== PE 20:0_18:3 ==

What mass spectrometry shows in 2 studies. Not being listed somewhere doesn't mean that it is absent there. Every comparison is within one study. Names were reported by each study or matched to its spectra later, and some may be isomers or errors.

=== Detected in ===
* aerial parts (Arabidopsis thaliana)	1 study
* shoot (Arabidopsis thaliana)	1 study
* head (Drosophila melanogaster)	1 study
* aerial parts (Oryza sativa)	1 study
* aerial parts (Solanum melongena)	1 study